# Ugt2b15, UDP-glucuronosyltransferase 2B15, Rattus norvegicus

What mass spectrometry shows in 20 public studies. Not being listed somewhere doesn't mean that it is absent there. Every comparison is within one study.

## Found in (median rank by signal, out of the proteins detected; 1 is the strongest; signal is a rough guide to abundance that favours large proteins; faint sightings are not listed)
- primary hepatocytes — #200 of 2200 (1 study)
- liver — #380 of 2800 (13 studies, middle half 230 to 460)
- liver microtissues — #260 of 880 (1 study)
- kidney tubules — #1100 of 5900 (1 study)
- kidney — #1400 of 4000 (6 studies, 920 to 2100)
- glomerulus — #1900 of 6200 (1 study)

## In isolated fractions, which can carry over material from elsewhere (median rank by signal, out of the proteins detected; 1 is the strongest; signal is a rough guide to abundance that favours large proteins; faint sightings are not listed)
- liver, microsomes — #45 of 5400 (1 study)

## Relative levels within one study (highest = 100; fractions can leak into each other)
- liver 100, kidney 7

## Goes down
- liver of male Sprague-Dawley rats | pork protein diet vs casein diet | 3.1-fold (n=10)

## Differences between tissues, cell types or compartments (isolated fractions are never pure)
- Rattus norvegicus | brain vs liver | quantified only in liver (n=3)
- Rattus norvegicus | kidney vs liver | 6.1-fold lower (n=3)
- Rattus norvegicus | tubules vs glomeruli, after ex vivo perifusion | 2.8-fold higher (n=3)
- Rattus norvegicus | liver vs brain | quantified only in liver (n=8, technical repeats)
- Rattus norvegicus | lung vs kidney | quantified only in kidney (n=4)
- Rattus norvegicus | testis vs liver, both fresh frozen | quantified only in liver frozen (n=4)
- Rattus norvegicus | testis vs kidney | quantified only in kidney (n=4)
- Rattus norvegicus | testis vs liver | quantified only in liver (n=3)